Homo sapiens CHD2 Chromodomain-helicase-DNA-binding protein 2 (entries 1 to 245 of 491)

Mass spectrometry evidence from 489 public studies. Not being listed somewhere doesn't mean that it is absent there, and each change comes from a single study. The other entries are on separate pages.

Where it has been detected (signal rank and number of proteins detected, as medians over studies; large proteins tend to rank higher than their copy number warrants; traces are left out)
- gastric cancer cell lines  no. 280 of 7500 (1 study)
- proximal tubular epithelial cells  no. 580 of 6400 (1 study)
- D283 Med cells  no. 810 of 9600 (1 study)
- fibroblasts (Homo sapiens with Human betaherpesvirus 5)  no. 860 of 6900 (1 study)
- iPSC-derived neural cells  no. 1100 of 8300 (1 study)
- N/TERT-1 keratinocytes  no. 1000 of 6900 (1 study)
- iPSC-derived neuronal cells  no. 1100 of 7600 (1 study)
- OCI-Ly1 cells  no. 1200 of 7900 (1 study)
- 1321N1 cells  no. 1400 of 11000 (1 study)
- HPAC cells  no. 1100 of 6100 (1 study)
- NCI-H929 cells  no. 1300 of 8500 (1 study)
- kidney tubular epithelial cells  no. 1300 of 9200 (1 study)
- HFFF-TERT fibroblasts (Homo sapiens with Human betaherpesvirus 5)  no. 1100 of 7000 (2 studies, 810 to 1500)
- AsPC-1 cells  no. 1200 of 6700 (1 study)
- urothelial cells (Homo sapiens with BK polyomavirus)  no. 1300 of 7500 (1 study)
- THP-1 macrophages (Homo sapiens with Vaccinia virus)  no. 1300 of 7200 (1 study)
- urothelial cells  no. 1300 of 7500 (1 study)
- ARPE-19 cells  no. 1400 of 8300 (1 study)
- BT-20 cells  no. 1400 of 8100 (1 study)
- renal proximal tubular epithelial cells  no. 1400 of 7500 (1 study)
- renal proximal tubular epithelial cells (Homo sapiens with BK polyomavirus)  no. 1500 of 7500 (1 study)
- LM2 cells  no. 1400 of 7400 (1 study)
- KG-1a cells  no. 1300 of 6000 (1 study)
- HLE-B3 cells  no. 1200 of 4600 (1 study)
- JJN-3 cells  no. 1700 of 8400 (1 study)
- BT-549 cells  no. 1600 of 7200 (2 studies, 1400 to 1700)
- RC-K8 cells  no. 1700 of 7800 (1 study)
- HFFF2 cells (Homo sapiens with Human betaherpesvirus 5)  no. 1600 of 6800 (1 study)
- RH36 cells  no. 1200 of 4300 (1 study)
- SU.86.86 cells  no. 1700 of 7900 (1 study)
- cancer cell lines  no. 1600 of 7300 (1 study)
- embryoid bodies  no. 1600 of 7200 (1 study)
- PLB-985 cells  no. 1500 of 5900 (1 study)
- NALM-6 cells  no. 1800 of 8100 (1 study)
- KG-1 cells  no. 1600 of 6000 (1 study)
- VCaP cells  no. 1700 of 7100 (1 study)
- HaCaT cells (Homo sapiens with Human alphaherpesvirus 1)  no. 1600 of 5800 (1 study)
- kidney organoids  no. 1300 of 4200 (1 study)
- bronchial epithelial cells (Homo sapiens with Severe acute respiratory syndrome coronavirus 2)  no. 1600 of 5400 (1 study)
- SD-1 cells  no. 1600 of 5700 (1 study)
- SET-2 cells  no. 1700 of 5900 (1 study)
- A-498 cells  no. 1900 of 7400 (1 study)
- Mono-Mac-6 cells  no. 1700 of 6000 (1 study)
- NB4 cells  no. 1800 of 6000 (1 study)
- KBM-7 cells  no. 2000 of 7500 (1 study)
- Huh7 cells (Homo sapiens with MERS coronavirus)  no. 1900 of 6900 (1 study)
- bronchial epithelial cells  no. 1700 of 5500 (1 study)
- UT-7 cells  no. 1800 of 5900 (1 study)
- MEL202 R625G-DEG cells  no. 2100 of 7900 (1 study)
- OCI-AML3 cells  no. 1900 of 6000 (1 study)
- foreskin fibroblasts  no. 2100 of 7200 (1 study)
- fibroblasts (Homo sapiens with Murine respirovirus)  no. 2100 of 7300 (1 study)
- colorectal cancer organoids  no. 2000 of 6300 (2 studies, 570 to 3300)
- H441 cells  no. 2200 of 7600 (3 studies, 1800 to 3700)
- iPSC-derived cardioids  no. 1700 of 4600 (1 study)
- A1847 cells  no. 1700 of 4400 (1 study)
- fibroblasts  no. 2100 of 7300 (3 studies, 1600 to 4000)
- embryonic stem cells  no. 2200 of 8000 (4 studies, 900 to 2900)
- T2 cells  no. 1700 of 4700 (1 study)
- K029A cells  no. 2100 of 6600 (1 study)
- RS4;11 cells  no. 1900 of 5800 (1 study)
- KM12 cells  no. 1900 of 5500 (2 studies, 1800 to 1900)
- TIG-3 cells  no. 2100 of 6700 (1 study)
- SEM cells  no. 2300 of 8100 (1 study)
- bronchial epithelial cells (Homo sapiens with Severe acute respiratory syndrome-related coronavirus)  no. 1900 of 5400 (1 study)
- iPSC-derived neurons  no. 2200 of 7500 (4 studies, 1800 to 3900)
- KYSE-270 cells  no. 2400 of 8300 (1 study)
- glioma stem cells  no. 2400 of 8500 (2 studies, 420 to 4400)
- HSMM-C3 cells  no. 1700 of 4100 (1 study)
- trophectoderm-like cells  no. 2500 of 8600 (1 study)
- Kasumi-1 cells  no. 2000 of 5900 (1 study)
- TEX cells  no. 2200 of 6800 (1 study)
- Hs 578T cells  no. 2000 of 5600 (2 studies, 1400 to 2600)
- Calu-3 cells (Homo sapiens with Severe acute respiratory syndrome coronavirus 2)  no. 2300 of 7400 (3 studies, 1700 to 2900)
- cervical squamous cell carcinoma cells  no. 2200 of 6300 (1 study)
- ML-2 cells  no. 2100 of 5800 (1 study)
- VL-17A cells  no. 2100 of 6100 (1 study)
- Ramos cells  no. 2100 of 5400 (2 studies, 1500 to 2600)
- iPSC-derived retinal pigment epithelium  no. 2400 of 7600 (1 study)
- PSN1 cells  no. 2700 of 8900 (1 study)
- NBL-S cells  no. 1800 of 3900 (1 study)
- MDA-MB-435 cells  no. 1300 of 2000 (1 study)
- HT-1080 cells  no. 2700 of 8500 (2 studies, 2500 to 2900)
- cortical organoids  no. 2200 of 6100 (1 study)
- peripheral blood mononuclear cells  no. 2300 of 6100 (2 studies, 2100 to 2400)
- iPSC-derived cardiac cells  no. 2400 of 6800 (1 study)
- SH-SY5Y cells  no. 2500 of 7500 (12 studies, middle half 1800 to 3900)
- COR-L24 cells  no. 2700 of 8500 (1 study)
- fibroblasts (Homo sapiens with human cytomegalovirus)  no. 2400 of 6600 (1 study)
- hESC-derived organoids  no. 2500 of 7200 (1 study)
- naive T cells  no. 2200 of 5400 (1 study)
- Calu-3 cells  no. 2600 of 7400 (1 study)
- A549 cells (Homo sapiens with Influenza A virus)  no. 2900 of 8800 (2 studies, 1300 to 4400)
- HFFF2 cells  no. 2500 of 6700 (1 study)
- SK-OV-3 cells  no. 1600 of 2900 (1 study)
- T-ALL cells  no. 2100 of 4800 (2 studies, 1300 to 2900)
- PL-21 cells  no. 2300 of 5700 (1 study)
- TT cells  no. 2800 of 8100 (1 study)
- DAOY cells  no. 2600 of 7000 (1 study)
- A549-ACE2 cells (Homo sapiens with Severe acute respiratory syndrome coronavirus 2)  no. 2400 of 6000 (2 studies, 2100 to 2700)
- ME-1 cells  no. 2400 of 5800 (1 study)
- Huh7 cells (Homo sapiens with Severe acute respiratory syndrome coronavirus 2)  no. 2700 of 7600 (1 study)
- OCI-AML5 cells  no. 2400 of 5900 (1 study)
- MCF7 cells  no. 2600 of 6600 (15 studies, middle half 1600 to 4000)
- SKM-1 cells  no. 2500 of 6000 (1 study)
- CD4+ T cells  no. 2800 of 7700 (2 studies, 1800 to 3800)
- stem cell-derived cerebral organoids  no. 2400 of 5600 (1 study)
- NCI-H660 cells  no. 3100 of 9500 (1 study)
- iPSC-derived microglia  no. 2600 of 6700 (2 studies, 1200 to 4000)
- iPSC-derived myoblasts  no. 2400 of 5700 (1 study)
- MM6 cells  no. 2500 of 5900 (1 study)
- osteosarcoma cells  no. 2700 of 7100 (1 study)
- lentoid bodies  no. 3000 of 8700 (1 study)
- EOL-1 cells  no. 2500 of 5900 (1 study)
- 451Lu cells  no. 2100 of 4000 (1 study)
- Ewing sarcoma xenograft tumors (Homo sapiens with Mus musculus)  no. 2500 of 5600 (1 study)
- bone marrow mesenchymal stem cells  no. 2800 of 7100 (1 study)
- A673 cells  no. 2600 of 6300 (1 study)
- induced pluripotent stem cells  no. 2900 of 7800 (11 studies, middle half 2200 to 3800)
- midbrain organoids  no. 2600 of 6300 (1 study)
- A549-ACE2 cells  no. 2600 of 6000 (2 studies, 2500 to 2700)
- SIG-M5 cells  no. 2600 of 5800 (1 study)
- HMC3 cells  no. 3000 of 8100 (2 studies, 2900 to 3200)
- HFFF-TERT fibroblasts (Homo sapiens with Vaccinia virus)  no. 2900 of 6900 (2 studies, 2700 to 3100)
- bone marrow plasma cells  no. 2700 of 5900 (1 study)
- giant cell tumor of bone cells  no. 2900 of 7000 (1 study)
- iPSC-derived astrocytes (Homo sapiens with JC polyomavirus)  no. 3000 of 7600 (1 study)
- osteoblasts  no. 2900 of 7100 (1 study)
- cultured breast cell line  no. 2900 of 6900 (1 study)
- induced neurons  no. 3000 of 7600 (3 studies, 2200 to 3100)
- PNT1A cells  no. 2500 of 5300 (1 study)
- SK-N-BE(2) cells  no. 2600 of 5600 (1 study)
- THP-1 macrophages  no. 2500 of 5200 (6 studies, 810 to 3700)
- lung  no. 3500 of 9800 (2 studies, 3400 to 3500)
- GAMG cells  no. 2900 of 6600 (1 study)
- hCMEC/D3 cells  no. 2000 of 3200 (1 study)
- 293T cells (Homo sapiens with Severe acute respiratory syndrome coronavirus 2)  no. 3100 of 7600 (1 study)
- Caco-2 cells  no. 2900 of 6800 (3 studies, 750 to 3400)
- HFFF-TERT fibroblasts  no. 2900 of 6900 (2 studies, 2800 to 3100)
- MCF7 and T47D cells  no. 3100 of 7400 (1 study)
- Huh7 cells  no. 3100 of 7500 (6 studies, 2000 to 4100)
- KCNR cells  no. 3300 of 8700 (1 study)
- Hep3B2.1-7 cells  no. 2900 of 6600 (1 study)
- LS180 cells  no. 3700 of 11000 (1 study)
- 293T cells  no. 3100 of 7600 (1 study)
- HFFF-TERT fibroblasts (Homo sapiens with human cytomegalovirus)  no. 2700 of 5800 (1 study)
- MM.1S cells  no. 2700 of 5600 (6 studies, 2000 to 4500)
- U937 cells  no. 2800 of 6100 (4 studies, 1600 to 4300)
- BJ-5ta cells  no. 2900 of 6400 (1 study)
- T47D cells  no. 2800 of 6200 (2 studies, 2000 to 3600)
- medulloblastoma tumor  no. 3300 of 8300 (1 study)
- cerebral organoids  no. 3100 of 7200 (4 studies, 2400 to 3800)
- CD34+ hematopoietic stem/progenitor cells  no. 3000 of 7000 (1 study)
- Ishikawa cells  no. 3000 of 6800 (1 study)
- skin  no. 2500 of 4700 (1 study)
- SK-MEL-28 cells  no. 3800 of 11000 (1 study)
- Huh7 cells (Homo sapiens with SARS coronavirus)  no. 2900 of 6500 (1 study)
- Merkel cell carcinoma xenograft tumor (Homo sapiens with Mus musculus)  no. 3800 of 11000 (1 study)
- 22Rv1 cells  no. 2600 of 5200 (3 studies, 2300 to 2800)
- T cells  no. 2500 of 4600 (2 studies, 1400 to 3600)
- SW620 cells  no. 3300 of 7900 (1 study)
- MD55A3 cells  no. 3200 of 7700 (1 study)
- SK-N-BE(2) cells (Homo sapiens with Human alphaherpesvirus 3)  no. 2800 of 5600 (1 study)
- KM12L4a cells  no. 2800 of 5600 (1 study)
- dermal microvascular endothelial cells  no. 3100 of 6700 (2 studies, 1600 to 4500)
- heart left ventricle  no. 2800 of 5500 (1 study)
- OCI-AML2 cells  no. 2900 of 6100 (1 study)
- memory T cells  no. 2800 of 5500 (1 study)
- MIA PaCa-2 cells  no. 3100 of 6900 (4 studies, 2800 to 3800)
- prefrontal cortex  no. 3500 of 8500 (1 study)
- breast  no. 2900 of 5900 (1 study)
- blood neutrophils  no. 2300 of 3500 (2 studies, 1200 to 3400)
- PEO1 cells  no. 3000 of 6300 (1 study)
- pancreas  no. 2800 of 5400 (2 studies, 2200 to 3400)
- SW480 and SW620 cells  no. 2300 of 3700 (1 study)
- HepG2 cells  no. 3400 of 7800 (12 studies, middle half 2300 to 4000)
- RD cells  no. 3400 of 7700 (2 studies, 1300 to 5500)
- MOLM-13 cells  no. 3400 of 7600 (2 studies, 1400 to 5400)
- MCF10A cells  no. 3300 of 7200 (5 studies, 3100 to 5100)
- LS1034 cells  no. 3500 of 7900 (1 study)
- HFF-1 cells (Homo sapiens with Human betaherpesvirus 5)  no. 2800 of 5100 (1 study)
- colon organoids  no. 3400 of 7500 (1 study)
- brain endothelial cells  no. 3600 of 8500 (1 study)
- iPSC-derived cardiomyocytes  no. 3200 of 6500 (3 studies, 2200 to 4000)
- aortic endothelial cells  no. 3700 of 8600 (1 study)
- esophagus  no. 3000 of 5900 (2 studies, 2900 to 3200)
- glioblastoma cells  no. 3400 of 7200 (1 study)
- lung tumor  no. 2800 of 5100 (2 studies, 1600 to 4000)
- mesenchymal stem cells  no. 3300 of 6900 (2 studies, 2600 to 3900)
- MRC-5 cells  no. 3100 of 5900 (1 study)
- astrocytes (Homo sapiens with Human immunodeficiency virus 1 with Severe acute respiratory syndrome coronavirus 2)  no. 3000 of 5600 (1 study)
- NCI-H1568 cells  no. 3400 of 7200 (1 study)
- lung endothelial cells  no. 3700 of 8500 (1 study)
- BxPC-3 cells  no. 2300 of 3400 (2 studies)
- OV231 cells  no. 3400 of 7200 (1 study)
- kidney endothelial cells  no. 3700 of 8500 (1 study)
- HEK293 cells  no. 3400 of 7200 (17 studies, middle half 2400 to 4000)
- HCT116 cells  no. 3300 of 6700 (15 studies, middle half 3100 to 3400)
- MDA-MB-231-LM2 cells  no. 3000 of 5600 (1 study)
- peripheral blood AML blasts  no. 3000 of 5500 (1 study)
- cultured cancer cells  no. 3700 of 8300 (1 study)
- MDA-MB-231 cells  no. 3300 of 6500 (12 studies, middle half 2600 to 3700)
- CD4+CCR6+ T cells  no. 2900 of 5000 (1 study)
- blood outgrowth endothelial cells  no. 3700 of 8300 (1 study)
- pleura  no. 3000 of 5500 (1 study)
- Caco-2 cells (Homo sapiens with Severe acute respiratory syndrome coronavirus 2)  no. 3200 of 6300 (2 studies, 3000 to 3500)
- endothelial cells  no. 2700 of 4300 (1 study)
- H1299 cells  no. 3100 of 5900 (2 studies, 1200 to 5100)
- telencephalic organoids  no. 3100 of 5900 (1 study)
- MAST109 cells  no. 3800 of 8700 (1 study)
- SK-BR-3 cells  no. 3100 of 5600 (1 study)
- astrocytes (Homo sapiens with Severe acute respiratory syndrome coronavirus 2)  no. 3100 of 5600 (1 study)
- MRC-5 cells (Homo sapiens with Simian adenovirus Y25 with Severe acute respiratory syndrome coronavirus 2)  no. 3200 of 5900 (1 study)
- astrocytes  no. 3100 of 5600 (1 study)
- skin tumor  no. 3300 of 6500 (1 study)
- iPS cells  no. 3400 of 6700 (2 studies, 2200 to 4500)
- iPSC-derived astrocytes  no. 3400 of 6800 (3 studies, 1500 to 4300)
- pancreatic islets  no. 3200 of 5800 (2 studies, 2800 to 3500)
- ovarian clear cell carcinoma cells  no. 3200 of 6100 (1 study)
- AMO-1 cells  no. 3000 of 5300 (1 study)
- low-grade serous ovarian carcinoma cell lines  no. 3100 of 5500 (1 study)
- THP-1 cells  no. 3300 of 6100 (8 studies, middle half 2800 to 3500)
- breast tumor  no. 2800 of 4600 (3 studies, 1400 to 3200)
- K562 cells  no. 3500 of 7100 (12 studies, middle half 2700 to 4700)
- retinal pigment epithelium  no. 3500 of 7100 (1 study)
- enteroids  no. 3300 of 6300 (1 study)
- SW1463 cells  no. 3900 of 8600 (1 study)
- PC-3 cells  no. 3700 of 7500 (4 studies, 2600 to 5000)
- brain microvascular endothelial cells  no. 2700 of 4100 (3 studies, 2500 to 3000)
- HL-60 cells  no. 3200 of 5700 (3 studies, 1800 to 3700)
- transplanted colon organoids  no. 3500 of 6700 (1 study)
- HaCaT cells  no. 3900 of 8400 (3 studies, 1600 to 5200)
- RPMI-8226 cells  no. 3300 of 6200 (2 studies, 2700 to 4000)
- exocrine pancreas parenchyma  no. 3300 of 5900 (1 study)
- SW480 cells  no. 3800 of 7900 (5 studies, 3300 to 5900)
- cardiac endothelial cells  no. 3900 of 8400 (1 study)
- Flp-In T-REx 293 cells  no. 3900 of 8300 (1 study)
- Ewing sarcoma cells  no. 3700 of 7300 (1 study)
- A2780 cells  no. 3700 of 7300 (1 study)
- HUVEC  no. 3700 of 7500 (4 studies, 3300 to 4100)
- MOLT-4 cells  no. 3200 of 5600 (2 studies, 3100 to 3400)
- liver endothelial cells  no. 4000 of 8400 (1 study)
- HEK293T cells (Homo sapiens with Severe acute respiratory syndrome coronavirus 2)  no. 3100 of 5200 (1 study)
- A549 cells  no. 3600 of 6900 (15 studies, middle half 3400 to 4400)
- SUM159PT cells  no. 3400 of 6000 (4 studies, 2700 to 3800)